== Proximity labelling of wild-type HOIP fused to UltraID versus free UltraID in human T cells ==

HOIP (gene RNF31) is the catalytic subunit of LUBAC, the complex that builds linear (M1-linked) ubiquitin chains, together with HOIL-1 (RBCK1) and SHARPIN. Human T cells expressed the small biotin ligase UltraID either fused directly to wild-type HOIP or separated from it by a self-cleaving P2A peptide. The P2A construct makes free UltraID alongside untagged HOIP and serves as a control for non-specific labelling. Biotinylated proteins were captured on streptavidin and identified by mass spectrometry.

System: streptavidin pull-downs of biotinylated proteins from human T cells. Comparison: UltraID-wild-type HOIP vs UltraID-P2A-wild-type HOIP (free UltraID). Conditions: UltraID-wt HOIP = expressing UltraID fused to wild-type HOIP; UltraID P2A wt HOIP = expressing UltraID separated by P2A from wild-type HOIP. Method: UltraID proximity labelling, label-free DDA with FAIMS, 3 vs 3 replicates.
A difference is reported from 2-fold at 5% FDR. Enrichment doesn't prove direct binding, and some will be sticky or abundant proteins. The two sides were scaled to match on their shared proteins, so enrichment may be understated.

Of 157 proteins tested, 1 was enriched.

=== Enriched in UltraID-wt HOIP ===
Gene,Accession,Description,Factor,Replicates agreeing
RNF31,Q96EP0,E3 ubiquitin-protein ligase RNF31,520-fold,3/3

HOIP itself stands out, strongly enriched when UltraID is fused to it, as expected from labelling of the bait.